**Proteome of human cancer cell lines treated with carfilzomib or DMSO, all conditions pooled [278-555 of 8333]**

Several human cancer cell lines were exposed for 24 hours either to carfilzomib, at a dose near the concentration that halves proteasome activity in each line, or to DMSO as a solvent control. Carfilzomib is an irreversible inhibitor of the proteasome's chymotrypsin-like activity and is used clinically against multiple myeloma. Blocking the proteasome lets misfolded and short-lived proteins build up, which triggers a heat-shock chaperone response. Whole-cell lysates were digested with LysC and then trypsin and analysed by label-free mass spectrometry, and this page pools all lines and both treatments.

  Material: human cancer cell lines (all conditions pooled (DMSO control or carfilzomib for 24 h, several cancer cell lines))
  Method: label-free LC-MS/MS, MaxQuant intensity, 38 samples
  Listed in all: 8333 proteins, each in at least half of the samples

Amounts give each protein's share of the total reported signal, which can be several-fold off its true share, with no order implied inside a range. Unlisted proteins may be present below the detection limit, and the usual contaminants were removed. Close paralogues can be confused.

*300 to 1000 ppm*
  ABCE1 ATP-binding cassette sub-family E member 1
  ACAT1 Acetyl-CoA acetyltransferase, mitochondrial
  ACO2 Aconitate hydratase, mitochondrial
  ACTR2 Actin-related protein 2
  ACTR3 Actin-related protein 3
  ADAR Double-stranded RNA-specific adenosine deaminase
  AIFM1 Apoptosis-inducing factor 1, mitochondrial
  AK2 Adenylate kinase 2, mitochondrial
  ALDH18A1 Delta-1-pyrroline-5-carboxylate synthase
  AP2B1 AP-2 complex subunit beta
  APEX1 DNA repair nuclease/redox regulator APEX1
  APMAP Adipocyte plasma membrane-associated protein
  ARCN1 Coatomer subunit delta
  ARHGDIA Rho GDP-dissociation inhibitor 1
  ARPC1B Actin-related protein 2/3 complex subunit 1B
  ARPC2 Actin-related protein 2/3 complex subunit 2
  ASNS Asparagine synthetase [glutamine-hydrolyzing]
  ATAD3A ATPase family AAA domain-containing protein 3A
  ATP5F1C ATP synthase F(1) complex subunit gamma, mitochondrial
  ATP5PB ATP synthase peripheral stalk subunit b, mitochondrial
  ATP5PO ATP synthase peripheral stalk subunit OSCP, mitochondrial
  B4DLN1 Mitochondrial dicarboxylate carrier
  BSG Basigin
  C1QBP Complement component 1 Q subcomponent-binding protein, mitochondrial
  CACYBP Calcyclin-binding protein
  CALU Calumenin
  CAPN2 Calpain-2 catalytic subunit
  CAPNS1 Calpain small subunit 1
  CAPZA1 F-actin-capping protein subunit alpha-1
  CAPZB F-actin-capping protein subunit beta
  CBR1 Carbonyl reductase [NADPH] 1
  CHD4 Chromodomain-helicase-DNA-binding protein 4
  CKAP5 Cytoskeleton-associated protein 5
  CNDP2 Cytosolic non-specific dipeptidase
  COPG1 Coatomer subunit gamma-1
  COX4I1 Cytochrome c oxidase subunit 4 isoform 1, mitochondrial
  CPNE3 Copine-3
  CSDE1 Cold shock domain-containing protein E1
  CTPS1 CTP synthase 1
  CTSD Cathepsin D
  CYB5R3 NADH-cytochrome b5 reductase 3
  CYCS Cytochrome c
  DAD1 Dolichyl-diphosphooligosaccharide--protein glycosyltransferase subunit DAD1
  DDX1 ATP-dependent RNA helicase DDX1
  DDX17 Probable ATP-dependent RNA helicase DDX17
  DDX3X ATP-dependent RNA helicase DDX3X
  DDX46 Probable ATP-dependent RNA helicase DDX46
  DEK Protein DEK
  DKC1 H/ACA ribonucleoprotein complex subunit DKC1
  DLAT Dihydrolipoyllysine-residue acetyltransferase component of pyruvate dehydrogenase complex, mitochondrial
  DLD Dihydrolipoyl dehydrogenase, mitochondrial
  DSP Desmoplakin
  ECH1 Delta(3,5)-Delta(2,4)-dienoyl-CoA isomerase, mitochondrial
  ECHS1 Enoyl-CoA hydratase, mitochondrial
  EEF1B2 Elongation factor 1-beta
  EIF2S1 Eukaryotic translation initiation factor 2 subunit 1
  EIF3C/EIF3CL Eukaryotic translation initiation factor 3 subunit C
  EIF3D Eukaryotic translation initiation factor 3 subunit D
  EIF3E Eukaryotic translation initiation factor 3 subunit E
  EIF3I Eukaryotic translation initiation factor 3 subunit I
  EIF3L Eukaryotic translation initiation factor 3 subunit L
  EIF5B Eukaryotic translation initiation factor 5B
  EIF6 Eukaryotic translation initiation factor 6
  ELAVL1 ELAV-like protein 1
  EPHX1 Epoxide hydrolase 1
  ERP29 Endoplasmic reticulum resident protein 29
  ETF1 Eukaryotic peptide chain release factor subunit 1
  ETFA Electron transfer flavoprotein subunit alpha, mitochondrial
  ETFB Electron transfer flavoprotein subunit beta
  FARSB Phenylalanine--tRNA ligase beta subunit
  FBL rRNA 2'-O-methyltransferase fibrillarin
  FEN1 Flap endonuclease 1
  FH Fumarate hydratase, mitochondrial
  FKBP4 Peptidyl-prolyl cis-trans isomerase FKBP4
  FUBP1 Far upstream element-binding protein 1
  FUS RNA-binding protein FUS
  G3BP1 Ras GTPase-activating protein-binding protein 1
  G6PD Glucose-6-phosphate 1-dehydrogenase
  GART Trifunctional purine biosynthetic protein adenosine-3
  GFPT1 Glutamine--fructose-6-phosphate aminotransferase [isomerizing] 1
  GLS Glutaminase kidney isoform, mitochondrial
  GMPS GMP synthase [glutamine-hydrolyzing]
  GNAI2 Guanine nucleotide-binding protein G(i) subunit alpha-2
  GNB2 Guanine nucleotide-binding protein G(I)/G(S)/G(T) subunit beta-2
  GSPT1 Eukaryotic peptide chain release factor GTP-binding subunit ERF3A
  GTF2I General transcription factor II-I
  GTPBP4 GTP-binding protein 4
  H1-5 Histone H1.5
  H3-7 Histone H3-7
  H3C1 Histone H3.1
  HADHB Trifunctional enzyme subunit beta, mitochondrial
  HDGF Hepatoma-derived growth factor
  HDLBP Vigilin
  HEATR1 HEAT repeat-containing protein 1
  HINT1 Adenosine 5'-monophosphoramidase HINT1
  HM13 Signal peptide peptidase
  HMGB2 High mobility group protein B2
  HNRNPDL Heterogeneous nuclear ribonucleoprotein D-like
  HNRNPF Heterogeneous nuclear ribonucleoprotein F
  HNRNPH3 Heterogeneous nuclear ribonucleoprotein H3
  HNRNPUL2 Heterogeneous nuclear ribonucleoprotein U-like protein 2
  HP1BP3 Heterochromatin protein 1-binding protein 3
  HSD17B10 3-hydroxyacyl-CoA dehydrogenase type-2
  HSD17B4 Peroxisomal multifunctional enzyme type 2
  HSP90AB4P Putative heat shock protein HSP 90-beta 4
  HUWE1 E3 ubiquitin-protein ligase HUWE1
  IDH2 Isocitrate dehydrogenase [NADP], mitochondrial
  IFI16 Gamma-interferon-inducible protein 16
  IPO5 Importin-5
  IPO7 Importin-7
  KARS1 Lysine--tRNA ligase
  KHDRBS1 KH domain-containing, RNA-binding, signal transduction-associated protein 1
  KHSRP Far upstream element-binding protein 2
  KIF5B Kinesin-1 heavy chain
  KTN1 Kinectin
  LAP3 Cytosol aminopeptidase
  LCP1 Plastin-2
  LMAN2 Vesicular integral-membrane protein VIP36
  LMNB2 Lamin-B2
  LONP1 Lon protease homolog, mitochondrial
  LRRC59 Leucine-rich repeat-containing protein 59
  MACF1 Microtubule actin crosslinking factor 1
  MACROH2A1 Core histone macro-H2A.1
  MAP4 Microtubule-associated protein
  MAPRE1 Microtubule-associated protein RP/EB family member 1
  MCM3 DNA replication licensing factor MCM3
  MCM4 DNA replication licensing factor MCM4
  MDH1 Malate dehydrogenase, cytoplasmic
  MKI67 Proliferation marker protein Ki-67
  MOGS Mannosyl-oligosaccharide glucosidase
  MT-CO2 Cytochrome c oxidase subunit 2
  MVP Major vault protein
  MYL6 Myosin light polypeptide 6
  MYOF Myoferlin
  NACA Nascent polypeptide-associated complex subunit alpha, muscle-specific form
  NAMPT Nicotinamide phosphoribosyltransferase
  NAP1L1 Nucleosome assembly protein 1-like 1
  NASP Nuclear autoantigenic sperm protein
  NNT NAD(P) transhydrogenase, mitochondrial
  NOMO2/NOMO3 BOS complex subunit NOMO2
  NONO Non-POU domain-containing octamer-binding protein
  NOP58 Nucleolar protein 58
  NPEPPS Puromycin-sensitive aminopeptidase
  NSF Vesicle-fusing ATPase
  NSUN2 RNA cytosine C(5)-methyltransferase NSUN2
  NUDC Nuclear migration protein nudC
  NUMA1 Nuclear mitotic apparatus protein 1
  NUP205 Nuclear pore complex protein Nup205
  OAT Ornithine aminotransferase, mitochondrial
  OGDH 2-oxoglutarate dehydrogenase complex component E1
  OLA1 Obg-like ATPase 1
  PABPC4 Polyadenylate-binding protein 4
  PAICS Bifunctional phosphoribosylaminoimidazole carboxylase/phosphoribosylaminoimidazole succinocarboxamide synthetase
  PARK7 Parkinson disease protein 7
  PCBP2 Poly(rC)-binding protein 2
  PDCD11 Protein RRP5 homolog
  PDCD6IP Programmed cell death 6-interacting protein
  PEBP1 Phosphatidylethanolamine-binding protein 1
  PFKM ATP-dependent 6-phosphofructokinase, muscle type
  PHGDH D-3-phosphoglycerate dehydrogenase
  PPA1 Inorganic pyrophosphatase
  PPP1CA Serine/threonine-protein phosphatase PP1-alpha catalytic subunit
  PPP2R1A Serine/threonine-protein phosphatase 2A 65 kDa regulatory subunit A alpha isoform
  PRDX2 Peroxiredoxin-2
  PRDX3 Thioredoxin-dependent peroxide reductase, mitochondrial
  PRMT1 Protein arginine N-methyltransferase 1
  PRPF19 Pre-mRNA-processing factor 19
  PSAP Prosaposin
  PSMA1 Proteasome subunit alpha type-1
  PSMA2 Proteasome subunit alpha type-2
  PSMA3 Proteasome subunit alpha type-3
  PSMA5 Proteasome subunit alpha type-5
  PSMA6 Proteasome subunit alpha type-6
  PSMB5 Proteasome subunit beta type-5
  PSMC2 26S proteasome regulatory subunit 7
  PSMC3 26S proteasome regulatory subunit 6A
  PSMC4 26S proteasome regulatory subunit 6B
  PSMC5 26S proteasome regulatory subunit 8
  PSMC6 26S proteasome regulatory subunit 10B
  PSMD1 26S proteasome non-ATPase regulatory subunit 1
  PSMD12 26S proteasome non-ATPase regulatory subunit 12
  PSMD13 26S proteasome non-ATPase regulatory subunit 13
  PSMD6 26S proteasome non-ATPase regulatory subunit 6
  PSME2 Proteasome activator complex subunit 2
  PTGES3 Prostaglandin E synthase 3
  QARS1 Glutamine--tRNA ligase
  RAB2A Ras-related protein Rab-2A
  RAB5C Ras-related protein Rab-5C
  RAB6A Ras-related protein Rab-6A
  RAB7A Ras-related protein Rab-7a
  RANBP2 E3 SUMO-protein ligase RanBP2
  RAP1B/RAP1BL Ras-related protein Rap-1b
  RBBP4 Histone-binding protein RBBP4
  RBBP7 Histone-binding protein RBBP7
  RBMX RNA-binding motif protein, X chromosome
  RHOA Transforming protein RhoA
  RPL12 Large ribosomal subunit protein uL11
  RPL14 Large ribosomal subunit protein eL14
  RPL17 Large ribosomal subunit protein uL22
  RPL18A Large ribosomal subunit protein eL20
  RPL19 Large ribosomal subunit protein eL19
  RPL21 Large ribosomal subunit protein eL21
  RPL22 Large ribosomal subunit protein eL22
  RPL23 Large ribosomal subunit protein uL14
  RPL23A Large ribosomal subunit protein uL23
  RPL24 Large ribosomal subunit protein eL24
  RPL27 Large ribosomal subunit protein eL27
  RPL27A Large ribosomal subunit protein uL15
  RPL28 Large ribosomal subunit protein eL28
  RPL29 Large ribosomal subunit protein eL29
  RPL30 Large ribosomal subunit protein eL30
  RPL31 Large ribosomal subunit protein eL31
  RPL32 Large ribosomal subunit protein eL32
  RPL34 Large ribosomal subunit protein eL34
  RPL35 Large ribosomal subunit protein uL29
  RPL35A Large ribosomal subunit protein eL33
  RPL5 Large ribosomal subunit protein uL18
  RPL9 Large ribosomal subunit protein uL6
  RPLP1 Large ribosomal subunit protein P1
  RPS10-NUDT3 Small ribosomal subunit protein eS10
  RPS14 Small ribosomal subunit protein uS11
  RPS15 Small ribosomal subunit protein uS19
  RPS17 Small ribosomal subunit protein eS17
  RPS23 Small ribosomal subunit protein uS12
  RPS24 Small ribosomal subunit protein eS24
  RPS25 Small ribosomal subunit protein eS25
  RPS26/RPS26P11 Small ribosomal subunit protein eS26
  RPS28 Small ribosomal subunit protein eS28
  RRBP1 Ribosome-binding protein 1
  RRP12 RRP12-like protein
  RSL1D1 Ribosomal L1 domain-containing protein 1
  RTCB RNA-splicing ligase RtcB homolog
  RTN4 Reticulon-4
  SEC61A1 Protein transport protein Sec61 subunit alpha isoform 1
  SEPTIN2 Septin-2
  SEPTIN9 Septin-9
  SERPINH1 Serpin H1
  SF3A1 Splicing factor 3A subunit 1
  SF3B2 Splicing factor 3B subunit 2
  SLC25A6 ADP/ATP translocase 3
  SLC3A2 Amino acid transporter heavy chain SLC3A2
  SMC1A Structural maintenance of chromosomes protein 1A
  SMC3 Structural maintenance of chromosomes protein 3
  SMC4 Structural maintenance of chromosomes protein 4
  SNRPB Small nuclear ribonucleoprotein-associated proteins B and B'
  SNRPD2 Small nuclear ribonucleoprotein Sm D2
  SNRPD3 Small nuclear ribonucleoprotein Sm D3
  SNRPE Small nuclear ribonucleoprotein E
  SOD1 Superoxide dismutase [Cu-Zn]
  SRM Spermidine synthase
  SRPRB Signal recognition particle receptor subunit beta
  SRRT Serrate RNA effector molecule homolog
  SRSF2 Serine/arginine-rich splicing factor 2
  SSBP1 Single-stranded DNA-binding protein, mitochondrial
  SSR4 Translocon-associated protein subunit delta
  SSRP1 FACT complex subunit SSRP1
  STOML2 Stomatin-like protein 2, mitochondrial
  SUB1 Activated RNA polymerase II transcriptional coactivator p15
  SURF4 Surfeit locus protein 4
  TECR Very-long-chain enoyl-CoA reductase
  TMED10 Transmembrane emp24 domain-containing protein 10
  TNPO1 Transportin-1
  TOP2A DNA topoisomerase 2-alpha
  TPM3 Tropomyosin alpha-3 chain
  TPR Nucleoprotein TPR
  TXN Thioredoxin
  U2AF2 Splicing factor U2AF 65 kDa subunit
  UBE2N Ubiquitin-conjugating enzyme E2 N
  UCHL1 Ubiquitin carboxyl-terminal hydrolase isozyme L1
  UGGT1 UDP-glucose:glycoprotein glucosyltransferase 1
  UQCRC1 Cytochrome b-c1 complex subunit 1, mitochondrial
  UQCRC2 Cytochrome b-c1 complex subunit 2, mitochondrial
  USP14 Ubiquitin carboxyl-terminal hydrolase 14
  VAPA Vesicle-associated membrane protein-associated protein A
  VCL Vinculin
  VDAC3 Non-selective voltage-gated ion channel VDAC3
  VPS35 Vacuolar protein sorting-associated protein 35
  WDR1 WD repeat-containing protein 1